== Lipids in cardiac puncture plasma of high-fat-fed male C57BL/6J mice ==

Blood was drawn by cardiac puncture from male C57BL/6J mice after 12 weeks on a 60% fat diet and a 2-hour fast, and plasma lipids were profiled by C8 reversed-phase LC-MS in positive mode. C57BL/6J mice readily become obese and insulin resistant on such a diet. Cardiac blood represents the systemic circulation, after passage through the liver.

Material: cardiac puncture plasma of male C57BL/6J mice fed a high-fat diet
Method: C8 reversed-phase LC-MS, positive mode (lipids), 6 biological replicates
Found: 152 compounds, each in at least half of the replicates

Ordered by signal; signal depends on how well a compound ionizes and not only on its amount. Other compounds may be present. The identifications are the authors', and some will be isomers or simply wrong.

1. PC 40:6
2. CE 20:4
3. PC 36:4
4. CE 18:2
5. PC 38:4
6. PC 34:2
7. PC 38:6
8. PC 36:2
9. PC 34:1
10. PC 36:3
11. LPC 16:0
12. PC 38:3
13. LPC 18:0
14. PC 36:1
15. TG 52:2
16. TG 52:3
17. PC P-36:3 or PC O-36:4
18. CE 18:1
19. CE 22:6
20. CE 20:3
21. TG 54:3
22. TG 54:4
23. SM 18:1;O2/16:0
24. PC 32:0
25. LPC 18:1
26. SM 18:1;O2/24:1
27. TG 56:8
28. TG 56:6
29. TG 56:7
30. TG 50:2
31. CE 18:3
32. TG 54:2
33. PC 34:3
34. TG 50:1
35. CE 16:0
36. PC 34:0
37. SM 18:1;O2/22:0
38. PC 38:2
39. PE 38:2
40. PC 32:1
41. TG 50:3
42. TG 52:5
43. LPC 20:4
44. TG 54:7
45. TG 56:4
46. CE 16:1
47. TG 52:4
48. TG 52:1
49. TG 56:3
50. SM 18:1;O2/18:0
51. TG 56:5
52. Cholesterol
53. TG 54:6
54. TG 54:1
55. SM 18:1;O2/20:0
56. SM 18:1;O2/16:1
57. TG 52:0
58. LPE 20:0
59. PC O-36:5 or PC P-36:4
60. PC P-38:5 or PC O-38:6
61. TG 50:0
62. PI 38:4
63. SM 18:1;O2/24:0
64. PE 38:6
65. PE P-36:1 or PE O-36:2
66. TG 56:2
67. PC 36:0
68. PC P-40:6 or PC O-40:7
69. TG 50:4
70. CE 18:0
71. PC P-34:1 or PC O-34:2
72. TG 54:5
73. TG 53:2
74. DG 36:2
75. TG 51:2
76. TG 53:3
77. PC P-36:1 or PC O-36:2
78. TG 48:2
79. PE P-40:6 or PE O-40:7
80. PC 32:2
81. PS 38:6
82. TG 48:0
83. PE P-38:6 or PE O-38:7
84. TG 56:1
85. PC 34:4
86. DG 36:3
87. TG 48:1
88. DG 34:1
89. PC 30:0
90. LPC 20:1
91. LPC 20:0
92. Cer 18:1;O2/22:0
93. TG 52:6
94. SM 18:1;O2/14:0
95. TG 51:1
96. Cer 18:1;O2/24:1
97. PC P-34:2 or PC O-34:3
98. TG 55:3
99. PE P-36:4 or PE O-36:5
100. LPE 22:0
101. PC P-36:2 or PC O-36:3
102. PE 36:4
103. DG 38:5
104. PC P-36:0 or PC O-36:1
105. TG 48:3
106. PE 36:2
107. LPE 18:0
108. TG 51:0
109. PE 38:5
110. Cer 18:1;O2/24:0
111. LPE 16:0
112. PE 36:3
113. MG 18:0
114. PE 36:0
115. TG 46:1
116. DG 38:4
117. LPC 14:0
118. DG 34:2
119. TG 55:2
120. DG 36:0
121. PE 34:0
122. TG 46:2
123. TG 49:2
124. TG 46:0
125. DG 36:1
126. PE P-36:2 or PE O-36:3
127. LPE 18:1
128. DG 34:0
129. TG 49:0
130. LPE 20:4
131. Coenzyme Q9
132. LPE 22:6
133. Cer 18:1;O2/16:0
134. PE 36:1
135. TG 49:1
136. TG 48:4
137. DG 36:4
138. TG 44:0
139. DG 32:0
140. TG 44:1
141. LPC O-16:1
142. TG 49:3
143. N-Palmitoyl ethanolamine
144. PS 34:0
145. PE P-34:1 or PE O-34:2
146. TG 46:3
147. TG 45:0
148. TG 44:2
149. TG 47:2
150. DG 34:3
151. LPC O-18:1 or LPC P-18:0
152. DG 32:1

Docosahexaenoate- and arachidonate-containing phosphatidylcholines such as PC 40:6 and PC 38:4, together with cholesteryl esters CE 20:4 and CE 18:2, give the strongest signals, as expected for mouse plasma.